# Gallus gallus ANXA11, Annexin [A0A1D5PN32]

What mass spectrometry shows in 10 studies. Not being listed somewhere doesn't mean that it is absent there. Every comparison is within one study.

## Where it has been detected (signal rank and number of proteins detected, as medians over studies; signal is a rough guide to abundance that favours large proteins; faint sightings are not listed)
- bursa of Fabricius (Gallus gallus with Reticuloendotheliosis virus)	no. 270 of 5600 (1 study)
- embryonic fibroblasts	no. 370 of 2300 (1 study)
- chondrogenic micromass culture	no. 1000 of 5900 (1 study)
- DT40 cells	no. 1300 of 5100 (2 studies, 870 to 1700)
- liver	no. 2200 of 5300 (1 study)
- midbrain	no. 2700 of 5800 (1 study)
- brain	no. 4000 of 6300 (1 study)

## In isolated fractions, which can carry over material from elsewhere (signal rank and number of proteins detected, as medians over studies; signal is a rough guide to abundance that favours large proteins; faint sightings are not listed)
- pectoralis major muscle, sarcoplasmic reticulum	no. 260 of 1700 (1 study)

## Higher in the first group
- chondrogenic micromass cultures from chicken embryonic limb bud chondroprogenitor cells; day 15 vs day 1 of chondrogenic culture: 3.3x (n=3)
- chondrogenic micromass cultures from chicken embryonic limb bud chondroprogenitor cells; day 6 vs day 1 of chondrogenic culture: 2.3x (n=3)

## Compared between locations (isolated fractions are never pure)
- Gallus gallus embryo cells; migrasomes (collagen) vs cell body: 2x higher (n=3)